Lipa Lysosomal acid lipase/cholesteryl ester hydrolase, Mus musculus [Q9Z0M5]

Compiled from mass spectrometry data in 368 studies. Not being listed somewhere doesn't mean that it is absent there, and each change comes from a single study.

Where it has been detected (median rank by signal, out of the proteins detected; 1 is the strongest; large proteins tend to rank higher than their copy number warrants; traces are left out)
* blood myeloid cells | #180 of 6000 (1 study)
* bone marrow-derived macrophages (Mus musculus with Mycobacterium avium) | #110 of 2100 (1 study)
* macrophages | #230 of 5500 (2 studies, 140 to 320)
* bone marrow-derived macrophages | #220 of 3600 (13 studies, middle half 130 to 640)
* preosteoclasts | #340 of 5600 (1 study)
* Hoxb8-derived macrophages | #330 of 5100 (2 studies, 67 to 590)
* gonadal white adipocytes | #460 of 7600 (1 study)
* splenic red pulp macrophages | #470 of 6400 (1 study)
* liver endothelial cells | #380 of 4100 (1 study)
* IMG microglial cells | #650 of 7700 (2 studies, 570 to 720)
* bone marrow-derived dendritic cells (Mus musculus with Murine coronavirus) | #380 of 2600 (1 study)
* primary hepatocytes | #600 of 4900 (2 studies, 430 to 780)
* cultured microglia | #740 of 7000 (1 study)
* alveolar macrophages | #580 of 4000 (1 study)
* bone marrow | #960 of 7600 (2 studies, 840 to 1100)
* NCU10K cells | #710 of 3600 (1 study)
* immortalized bone marrow-derived macrophages | #860 of 4400 (5 studies, 690 to 2800)
* pancreatic cancer cells | #1100 of 7100 (1 study)
* reprogrammed hepatocytes | #840 of 3800 (1 study)
* thymus | #1200 of 7800 (3 studies, 1100 to 1300)
* kidney tubules | #1100 of 6100 (2 studies, 970 to 1200)
* monocytic MDSCs | #630 of 1900 (1 study)
* liver | #1000 of 4600 (86 studies, middle half 770 to 1400)
* podocytes | #1300 of 7400 (1 study)
* lymph node fibroblastic reticular cells | #780 of 2800 (1 study)
* spleen | #1200 of 6300 (12 studies, middle half 640 to 2000)
* blood plasma | #760 of 2400 (1 study)
* intestine | #1400 of 7600 (3 studies, 990 to 2100)
* urine | #580 of 1300 (2 studies, 340 to 820)
* bone marrow-derived dendritic cells | #920 of 2900 (2 studies, 410 to 1400)
* gonadal adipose tissue | #1400 of 6400 (1 study)
* jejunum | #1600 of 7600 (2 studies, 760 to 2400)
* spinal cord macrophages | #1700 of 8400 (1 study)
* epididymal white adipose tissue | #1400 of 6200 (3 studies, 420 to 2000)
* Hoxb8-derived neutrophils | #1200 of 3900 (1 study)
* lineage-negative bone marrow cells | #1200 of 4000 (1 study)
* γδT17 cells | #1500 of 6100 (1 study)
* subcutaneous white adipose tissue | #1500 of 6100 (3 studies, 1200 to 1900)
* liver sinusoidal endothelial cells | #1600 of 6500 (1 study)
* immortalized macrophages | #1400 of 4900 (1 study)
* lung tumor | #1500 of 5500 (1 study)
* femur | #1700 of 6200 (1 study)
* dorsal root ganglion | #1900 of 7900 (3 studies, 1400 to 2000)
* liver-recruited macrophages | #1400 of 4600 (1 study)
* skin fibroblasts | #1600 of 5400 (1 study)
* CD4+ T cells | #1800 of 7100 (7 studies, 1500 to 3900)
* kidney | #1600 of 5100 (25 studies, middle half 1100 to 2100)
* visceral adipose tissue | #1800 of 6300 (2 studies, 830 to 2700)
* B16 cells | #1700 of 5600 (1 study)
* RAW264.7 cells (Mus musculus with Streptococcus suis) | #1200 of 2800 (1 study)
* kidney cortex | #930 of 1700 (1 study)
* neuroblastoma tumor | #2100 of 8200 (2 studies, 1200 to 3000)
* fibroblasts | #2100 of 7900 (1 study)
* forearm bone | #1900 of 6400 (1 study)
* pelvis | #1800 of 6100 (1 study)
* adipose tissue | #1900 of 6500 (1 study)
* kidney (Mus musculus with Mouse kidney parvovirus) | #1100 of 2100 (1 study)
* calvaria | #1700 of 4600 (1 study)
* microglia | #1900 of 6000 (9 studies, middle half 1200 to 2200)
* hepatocytes | #1800 of 5300 (4 studies, 160 to 2900)
* J774A.1 cells | #1900 of 5900 (1 study)
* bone marrow neutrophils | #1500 of 3700 (2 studies, 1200 to 1900)
* kidney glomerulus | #2400 of 8800 (1 study)
* subcutaneous adipose tissue | #2000 of 6200 (2 studies, 1700 to 2300)
* AML12 cells | #1900 of 5800 (2 studies, 1800 to 2100)
* peritoneal macrophages | #2200 of 6800 (1 study)
* osteoclasts | #1600 of 3400 (1 study)
* N9 microglia | #2200 of 6300 (1 study)
* brown adipose tissue | #1900 of 4700 (8 studies, middle half 1700 to 2100)
* iKras PDAC cells | #2000 of 5100 (1 study)
* large intestine | #2400 of 7300 (1 study)
* BV-2 cells | #2400 of 7100 (2 studies, 1900 to 2800)
* cortex | #2300 of 6700 (1 study)
* dorsal root ganglion macrophages | #1200 of 1900 (1 study)
* mast cells | #2300 of 6600 (1 study)
* lung | #2300 of 6500 (12 studies, middle half 2000 to 2900)
* AML cells | #2200 of 5600 (1 study)
* RAW264.7 cells | #2100 of 5100 (4 studies, 710 to 3400)
* colon | #2600 of 8200 (4 studies, 1800 to 4700)
* tenocytes | #2300 of 6200 (1 study)
* B16-F10 cells | #2500 of 7400 (1 study)
* C2C12 cells | #2300 of 6100 (2 studies)
* embryonic fibroblasts | #2500 of 6800 (14 studies, middle half 1800 to 3400)
* astrocytes | #2500 of 6800 (2 studies, 2400 to 2600)
* spleen T cells | #1800 of 3300 (1 study)
* hematopoietic progenitor cells | #2500 of 6600 (1 study)
* MutuDC cells | #2500 of 6400 (1 study)
* glomerulus | #2300 of 5100 (2 studies, 1200 to 3400)
* gastric epithelial cells | #2100 of 4400 (1 study)
* T cells | #2500 of 6100 (3 studies, 1300 to 3100)
* MEF cells | #2300 of 5100 (1 study)
* sciatic nerve | #2600 of 6700 (4 studies, 2200 to 3300)
* lung neutrophils | #2000 of 4000 (2 studies, 1800 to 2200)
* glomeruli | #3200 of 9700 (1 study)
* B cells | #2800 of 7500 (1 study)
* calvarial osteoblasts | #2300 of 4800 (1 study)
* intestinal epithelial cells | #2900 of 7300 (1 study)
* CD8+ T cells | #2900 of 6700 (9 studies, middle half 1800 to 3600)
* skin | #2600 of 5500 (2 studies, 1000 to 4300)
* small intestine | #3000 of 6900 (1 study)
* naive CD4+ T cells | #2000 of 3100 (1 study)
* leukemia stem cells | #2900 of 6100 (2 studies, 2400 to 3400)
* stomach | #3300 of 7700 (3 studies, 2100 to 4400)
* spinal cord stem cell cultures | #3300 of 7700 (1 study)
* Ba/F3 cells | #2700 of 5300 (2 studies, 1800 to 3600)
* cortical astrocytes | #3100 of 6500 (1 study)
* hypothalamus | #3200 of 7100 (3 studies, 1300 to 3600)
* cecum | #2500 of 4200 (1 study)
* Hepa 1-6 cells | #3400 of 7800 (1 study)
* cancer-associated fibroblasts | #2800 of 5500 (1 study)
* ovary | #3200 of 6900 (2 studies, 2200 to 4100)
* bone marrow monocytes | #2500 of 4100 (1 study)
* pericytes | #2800 of 5000 (1 study)
* blood basophils | #2400 of 3700 (1 study)
* NIH-3T3 cells | #3300 of 6800 (3 studies, 3000 to 4100)
* brain endothelial cells | #3000 of 5500 (3 studies, 2700 to 3200)
* hippocampus | #3400 of 6800 (3 studies, 2000 to 3900)
* midbrain | #2900 of 5100 (1 study)
* Hoxb8 progenitor cells | #3000 of 4800 (1 study)
* peritoneal exudate cells | #3000 of 4700 (1 study)
* T-cell blasts | #2800 of 4100 (1 study)
* mIMCD3 cells | #3200 of 5400 (1 study)
* proximal colon | #3400 of 5900 (1 study)
* heart | #3400 of 5900 (7 studies, 2400 to 4400)
* ileum | #3500 of 6100 (1 study)
* bEnd.3 cells | #3300 of 5300 (2 studies, 3000 to 3600)
* distal colon | #3500 of 6000 (1 study)
* forebrain excitatory neurons | #3100 of 4700 (1 study)
* aorta | #3100 of 4800 (1 study)
* diaphragm | #3600 of 6100 (1 study)
* Th2 cells | #3900 of 7200 (1 study)
* colon epithelial cells | #3800 of 6800 (3 studies, 2400 to 4500)
* nucleus accumbens | #3400 of 5400 (1 study)
* thalamus | #4400 of 8800 (1 study)
* bone marrow inflammatory monocytes | #3900 of 6700 (1 study)
* striatum | #3400 of 5100 (1 study)
* small intestine epithelium | #3400 of 4900 (1 study)
* muscle stem cells | #4000 of 6900 (1 study)
* paw skin | #4000 of 6900 (2 studies, 3900 to 4200)
* skeletal muscle | #4300 of 7500 (2 studies, 3800 to 4800)
* forebrain | #4300 of 7600 (1 study)
* MIN6 cells | #4500 of 8300 (1 study)
* pancreatic islets | #4600 of 8500 (2 studies, 4100 to 5000)
* cytotoxic T cells | #4100 of 6700 (4 studies, 4000 to 4500)
* cardiac outflow tract | #4100 of 6200 (1 study)
* thoracic aorta | #4600 of 7900 (1 study)
* testis | #4800 of 8400 (3 studies, 3500 to 5400)
* ML-1 cells | #4500 of 7100 (1 study)
* somites | #4800 of 7500 (1 study)
* embryo head | #4800 of 7400 (1 study)
* brain | #4900 of 7500 (6 studies, 2600 to 6100)
* anterior presomitic mesoderm | #5100 of 7500 (1 study)
* mammary xenograft tumor (Homo sapiens with Mus musculus) | #5400 of 8100 (1 study)

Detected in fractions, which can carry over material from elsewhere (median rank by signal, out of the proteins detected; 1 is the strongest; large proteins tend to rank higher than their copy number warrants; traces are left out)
* RAW264.7 cells, culture medium | #140 of 680 (1 study)
* RAW264.7 cells, phagosomes | #290 of 2800 (1 study)
* brain endothelial cells, extracellular vesicles | #430 of 4900 (1 study)
* brain endothelial cells, culture medium | #340 of 2000 (1 study)
* 8661 pancreatic cancer cells, culture medium | #420 of 2600 (1 study)
* bone marrow-derived macrophages, phagosomes | #380 of 2100 (1 study)
* liver, mitochondria | #370 of 1900 (4 studies, 250 to 460)
* kidney, nuclear extract | #870 of 7200 (1 study)
* bone marrow, membranes | #940 of 8500 (1 study)
* gonadal white adipocytes, culture medium | #940 of 6900 (1 study)
* 9091 pancreatic cancer cells, culture medium | #600 of 2700 (1 study)
* liver, cytoplasm | #970 of 6600 (1 study)
* J774 macrophages, light membranes | #730 of 3100 (1 study)
* brown adipocytes, mitochondria | #740 of 3200 (1 study)
* brown adipose tissue, mitochondria | #1000 of 4300 (1 study)
* bone marrow, cytoplasm | #1400 of 7300 (1 study)
* cancer-associated fibroblasts, culture medium | #960 of 3400 (1 study)
* liver, membranes | #990 of 3400 (1 study)
* brain microvessels, microvascular fragments | #1700 of 9100 (1 study)
* liver, nuclear extract | #1500 of 6500 (1 study)
* bone marrow neutrophils, neutrophil extracellular traps | #1300 of 4600 (1 study)
* small intestinal epithelial cells, membranes | #1600 of 6400 (1 study)

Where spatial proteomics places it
* lysosome | kidney, liver, E14TG2a cells

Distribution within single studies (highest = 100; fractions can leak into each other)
* liver 100, kidney 35, brain 13
* lung 100, spleen 45, kidney 29, thymus 24
* cultured microglia 100, microglia 11, BV-2 cells 10
* liver 100, kidney 48, brain 11
* spleen 100, kidney 85, liver 82, subcutaneous white adipose tissue 59, down to heart 12
* dorsal root ganglion 100, sciatic nerve 50, paw skin 33, dorsal spinal cord 32
* fractions of 4T1 cells: motile vesicles 100, 2800 g pellet 37, blebbisomes 31, large extracellular vesicles 23, down to small extracellular vesicles 10

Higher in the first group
* Lactobacillus reuteri lysate vs untreated, day 8 of differentiation — 3T3-L1 adipocytes differentiated in culture — 2.9-fold (n=4)
* quizartinib (24 h) vs untreated — mouse Ba/F3 cells expressing FLT3-ITD with the insertion in the juxtamembrane domain — 1.7-fold (n=4)
* Compound 27 Elovl1 inhibitor (5 days) vs vehicle — cytoplasmic fraction of bone marrow cells from INR leukemic mice co-cultured with bone marrow endothelial cells — 3.5-fold (n=3)
* Compound 27 Elovl1 inhibitor (7 days) vs vehicle — membrane fraction of bone marrow cells from INR leukemic mice co-cultured with bone marrow endothelial cells — 4.5-fold (n=3)
* germline Ucp1 knockout vs wild type — brown adipose tissue of adult mice — 1.4-fold (n=8)
* Emc3 knockout vs floxed control — brown adipose tissue of mice — 2.2-fold (n=3)
* Igf2 GGCT motif deletion vs wild type — C2C12 mouse myoblast cell lysates — 1.7-fold
* pexidartinib (PLX3397) microglia depletion vs untreated control — cerebrospinal fluid of 3-month-old C57BL/6J mice — 1.8-fold (n=9)
* lysolecithin lesion at 7 dpi vs no injection — corpus callosum of mice — quantified only in 7 dpi (n=4)
* lysolecithin lesion at 14 dpi vs no injection — corpus callosum of mice — quantified only in 14 dpi (n=5)
* CYLD-deficient vs wild-type, day 3 of reprogramming — mouse embryonic fibroblasts and early iPSC colonies during reprogramming with Yamanaka factors — 1.9-fold (n=3)
* Dmxl1 and Dmxl2 double knockout vs control sgRNA — conditioned Opti-MEM medium (secretome) of doxycycline-induced Cas9 mouse embryonic fibroblasts — 20-fold (n=5)
* 8 weeks high-fat diet vs 8 weeks regular chow — epididymal visceral white adipose tissue of mice — 15-fold (n=5)
* 4 weeks high-fat diet then 4 weeks chow vs 8 weeks regular chow — epididymal visceral white adipose tissue of mice — 11-fold (n=5)
* medium from Atg7 knockout adipocytes vs medium from wild type adipocytes, both on high-fat diet — medium conditioned for 24 h by gonadal white adipose tissue adipocytes from high-fat-diet-fed mice — 1.8-fold (n=4)
* day 4 neutrophils vs day 0 progenitors, control cells — neutrophils differentiated from mouse Hoxb8 cells for 4 days vs mouse Hoxb8 cell-derived progenitors, before differentiation — 4.6-fold (n=3)
* Pam3CSK4 priming then transfected Kdo2-lipid A vs untreated — immortalized bone-marrow-derived macrophages from mice — 2-fold (n=3)
* Pam3CSK4 priming then transfected lipid IVa vs untreated — immortalized bone-marrow-derived macrophages from mice — 1.7-fold (n=3)
* differentiated enterocyte-like state (Wnt inhibition with IWP-2) vs crypt-like state (Wnt stimulation with CHIR99021) — mini-gut organoids grown from mouse Lgr5+ intestinal stem cells in Matrigel — 3.7-fold (n=3)
* differentiated (Wnt inhibition, IWP-2) vs crypt-like (Wnt stimulation, CHIR99021) — mini-gut organoids grown in Matrigel from mouse Lgr5+ intestinal stem cells — 3.9-fold (n=3)
* unilateral ureteral obstruction vs sham operation — kidney of adult mice — 3.9-fold (n=5)
* 4 weeks vs 1 week of age — kidney of C57BL/6J mice — 1.9-fold (n=10)
* high-fat diet, L-NAME and chronic hypoxia vs standard chow diet — left ventricle of adult mice — 2.1-fold (n=5)
* NPLC0393 vs no NPLC0393, both with CCl4 — liver of male C57BL/6 mice — 1.7-fold (n=3)
* bleomycin-induced fibrosis at day 28 vs healthy day 0 — lung tissue of mice — 1.9-fold (n=4)
* bleomycin vs saline, in Vcan heterozygous mice — lung tissue of mice — 2.5-fold (n=3)
* IgE and IL-33 vs untreated — cultured primary mouse mast cells — 1.8-fold (n=4)
* osmotic stress (sucrose 450 mosm/L, 24 h) vs control medium, both mock transfected — mouse embryonic fibroblast (MEF) cells — 2.5-fold (n=5)
* osmotic stress (sucrose 450 mosm/L, 24 h) vs control medium, both Bpgm knockdown — mouse embryonic fibroblast (MEF) cells — 3.4-fold (n=5)
* Ndufs4 knockout vs non-targeting control — allograft tumors of mouse melanoma cells grown in C57BL/6 mice — 1.6-fold (n=4)
* cerulein-induced acute pancreatitis vs sham — pancreas of mice — 2.5-fold (n=6)
* beta-cell Vps41 knockout vs floxed control — pancreatic islets of female mice — 1.9-fold (n=3)
* old (20 months) vs young (3 months) — right atrium of male C57BL/6J mice — 1.6-fold (n=5)
* imiquimod with vehicle gel vs vehicle gel only — back skin of adult mice — 1.6-fold (n=6)
* 4 weeks vs 1 week of age — spleen of C57BL/6J mice — 2.1-fold (n=10)
* human aromatase overexpression (AROM+) vs wild type — testis of 11-month-old male mice — 55-fold (n=3)
* old (20 months) vs young (3 months) — ventricular septum of male C57BL/6J mice — 1.7-fold (n=5)

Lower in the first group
* trametinib plus nintedanib (3 days) vs untreated — secreted proteins in concentrated culture supernatant of mouse 9091 pancreatic cancer cells — 2.1-fold (n=3)
* trametinib plus nintedanib (7 days) vs untreated — secreted proteins in concentrated culture supernatant of mouse 9091 pancreatic cancer cells — 1.9-fold (n=3)
* anti-CD40 + IL-4 (40 h) vs naive — B cells purified from lymph nodes of adult C57BL/6 mice — 1.8-fold (n=3)
* anti-IgM + anti-CD40 (40 h) vs naive — B cells purified from lymph nodes of adult C57BL/6 mice — 1.9-fold (n=3)
* anti-IgM + anti-CD40 + IL-4 (40 h) vs naive — B cells purified from lymph nodes of adult C57BL/6 mice — 1.6-fold (n=3)
* LPS (48 h) vs untreated, wild type — bone marrow-derived macrophages from mice — 3.4-fold (n=3)
* LPS (10 ng/ml, 24 h) vs untreated — bone marrow-derived macrophages differentiated in vitro with M-CSF from C57BL/6J mice — 3.7-fold (n=4)
* PGN4.9 nanoadjuvant vs no nanoadjuvant, in IL-4-polarised macrophages — bone marrow-derived macrophages from C57BL/6 mice differentiated in culture with M-CSF — 3.5-fold (n=3)
* Acly shRNA knockdown vs control — mouse C3H10T1/2 cells — 2-fold (n=3)
* CD3/CD28 activation for 48 h vs non-stimulated, empty vector — primary CD4+ T cells from mice transduced with an empty vector — 1.6-fold (n=4)
* CD3/CD28 stimulation for 48 h vs not stimulated, Foxk1 knockout — CD8+ T cells from wild-type mice — 3.6-fold (n=4)
* wild-type C. rodentium-attached cells (6 dpi) vs uninfected — EpCAM+ colonic epithelial cells sorted from distal colon of C57BL/6 mice — 1.5-fold (n=3)
* CRM12 C. rodentium-attached cells (6 dpi) vs uninfected — EpCAM+ colonic epithelial cells sorted from distal colon of C57BL/6 mice — 1.4-fold (n=3)
* Clpp knockout vs control, both with non-targeting siRNA — immortalized mouse embryonic fibroblasts — 1.7-fold (n=3)
* Clpp knockout plus Lonp1 knockdown vs control — immortalized mouse embryonic fibroblasts — 1.8-fold (n=3)
* 1.5 mM IMT (48 h) vs untreated control — mouse embryonic fibroblasts — 1.7-fold (n=4)
* Kras G12D induction (doxycycline 24 h) vs uninduced — mouse iKras pancreatic ductal adenocarcinoma cells — 3.6-fold (n=2)
* wild-type Citrobacter rodentium infection vs uninfected — intestinal epithelial cells isolated from the colon of mice — 1.4-fold (n=2)
* DEN-induced tumor vs saline-treated liver — mitochondria isolated from liver of adult C3H/HeJ mice — 2.3-fold (n=8)
* Apc/Smad4 intestinal cancer cachexia vs wild-type littermates, females — liver of C57BL/6N-background mice — 1.4-fold (n=2)
* Apc/Smad4 intestinal cancer cachexia vs wild-type littermates, males — liver of C57BL/6N-background mice — 1.3-fold (n=2)
* SEKI melanoma xenograft cachexia vs tumour-free controls, females — liver of BALB/c nude mice — 1.4-fold (n=2)
* SEKI melanoma xenograft cachexia vs tumour-free controls, males — liver of BALB/c nude mice — 1.4-fold (n=2)
* hepatocyte Tsc1 knockout vs wild type — livers of adult female mice after 24 h fasting — 1.8-fold (n=4)
* hepatocyte Tsc1 knockout with RagA GTP vs wild type — livers of adult female mice after 24 h fasting — 2.3-fold (n=4)
* advanced NASH (fibrotic) vs normal — liver of mice — 1.6-fold (n=8)
* Western diet with sugar water vs low-fat control diet — liver of adult male B6129SF1/J mice — 1.6-fold (n=10)
* liver-specific Lonp1 knockout vs wild type — liver of mice — 3.3-fold (n=3)
* arachidonic acid-rich ARASCO oil diet vs standard HFFC diet, in Faah S268D knock-in mice — liver of adult mice fed a high-fat, high-fructose, high-cholesterol (HFFC) diet — 1.5-fold (n=7)
* with gut microbiota vs germ-free, both fed borage oil diet — liver of mice — 1.5-fold (n=5)
* with gut microbiota vs germ-free, both fed echium oil diet — liver of mice — 2.4-fold (n=5)
* with gut microbiota vs germ-free, both fed high linoleic safflower oil diet — liver of mice — 2.3-fold (n=5)
* with gut microbiota vs germ-free, both fed palm oil diet — liver of mice — 2.5-fold (n=5)
* Neisseria OMVs (50 µg/mL, 24 h) vs PBS — mouse macrophages in culture — 1.7-fold (n=3)
* monocytic MDSC vs TAM — purified monocytic myeloid-derived suppressor cells differentiated ex vivo from bone marrow of C57BL/6 mice vs ex vivo differentiated bone marrow-derived myeloid cells of C57BL/6 mice cultured in B16F0-MCSF conditioned medium — 4.9-fold (n=3)
* CpG vs mock — MutuDC dendritic cell line from mouse — 2-fold (n=3)
* siRNA knockdown vs negative control siRNA — cultured NG2-positive pericytes from mouse skin — 1.6-fold (n=3)
* 24 h 2D culture of primary hepatocytes vs whole liver — primary hepatocytes isolated from liver of adult male C57BL/6NTac mice and 2D-cultured vs liver of adult male C57BL/6NTac mice — 4.1-fold (n=8)

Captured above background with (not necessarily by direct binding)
* LysoTag lysosome IP vs mock IP, wild-type VPS35 — anti-HA pull-downs from immortalized mouse embryonic fibroblasts — 39-fold (n=6)
* LysoTag lysosome IP vs mock IP, VPS35 D620N — anti-HA pull-downs from immortalized mouse embryonic fibroblasts — 44-fold (n=6)
* LysoTag lysosome IP vs mock IP — anti-HA pull-downs from homozygous VPS35 D620N knock-in mouse embryonic fibroblasts — 17-fold (n=6)
* TMEM192-3xHA Lyso-IP vs TMEM192-2xFlag control IP — lysosomal immunoprecipitates from doxycycline-inducible Cas9 mouse embryonic fibroblasts expressing TMEM192 tags — 2.5-fold (n=4)
* HRP-coated E. coli phagosome labeling vs unlabeled E. coli control — phagosome lumen proximity-labeling pull-downs from immortalized mouse bone marrow-derived macrophages — 4.1-fold (n=3)
* LysoTag (L+) lysosome IP vs control (L-) IP — lysosome immunoprecipitates from liver of adult mice — 84-fold (n=3)
* TMEM192-3xHA anti-HA LysoIP vs untagged background, cells without human APOE — anti-HA lysosome immunoprecipitates from mouse Neuro-2a neuroblastoma cells — 8200-fold (n=3)
* TMEM192-3xHA anti-HA LysoIP vs untagged background, cells expressing human APOE3 — anti-HA lysosome immunoprecipitates from mouse Neuro-2a neuroblastoma cells — 28-fold (n=3)

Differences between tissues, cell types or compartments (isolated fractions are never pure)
* MoVes vs small EVs — extracellular vesicles from mouse 4T1 breast cancer cells — 11-fold higher (n=3)
* MoVes vs large EVs — extracellular vesicles from mouse 4T1 breast cancer cells — 3.8-fold higher (n=3)
* dorsal spinal cord vs dorsal root ganglia — Mus musculus — 2.9-fold lower (n=6)
* kidney vs brain — Mus musculus — 4.4-fold higher (n=2)
* kidney vs liver, ZT4 — Mus musculus nuclear extract — 2.3-fold higher (n=3)
* lobule layer 8 vs lobule layer 1 — hepatocytes sorted by CD73 and E-cadherin from mouse liver — 2.2-fold lower (n=5)
* liver vs brain — Mus musculus — 7.5-fold higher (n=2)
* liver vs brain — Mus musculus — 9.1-fold higher (n=2)
* lung vs kidney — Mus musculus — 3-fold higher (n=3)
* lung vs liver, ZT7 — Mus musculus nuclear extract — 2.1-fold lower (n=3)
* lung vs liver, ZT10 — Mus musculus nuclear extract — 6.4-fold lower (n=3)
* pDC vs cDC1 — Mus musculus — 4.1-fold lower (n=4)
* pDC vs cDC2 — Mus musculus — 3.6-fold lower (n=4)
* thymus vs spleen — Mus musculus — 2.2-fold lower (n=3)